## serpina10a (Serpin peptidase inhibitor, clade A (alpha-1 antiproteinase, antitrypsin), member 10a), Danio rerio [A4IG87]

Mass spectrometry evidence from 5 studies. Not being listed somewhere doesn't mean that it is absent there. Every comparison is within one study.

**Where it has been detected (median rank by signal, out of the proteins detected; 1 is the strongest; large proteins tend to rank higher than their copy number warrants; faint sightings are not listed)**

- heart ventricle: #140 of 440 (1 study)
- larva: #1300 of 6000 (1 study)
- ventricle: #1200 of 5000 (1 study)
- atrium: #1400 of 5300 (1 study)
- larval trunk: #1700 of 5700 (1 study)
- PAC2 cells: #4500 of 6400 (1 study)

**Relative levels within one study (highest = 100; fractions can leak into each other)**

- fractions of heart ventricle: whole 100

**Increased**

- zebrafish PAC2 embryonic cell line cultured cells; day 14 (stationary phase) vs day 8 (exponential phase): 2.1x (n=4)
- zebrafish PAC2 embryonic cell line cultured cells; day 28 (late stationary phase) vs day 4 (early exponential phase): 2.6x (n=3)
- zebrafish PAC2 embryonic cell line cultured cells; day 18 (early stationary phase) vs day 7 (mid-exponential phase): 2x (n=3)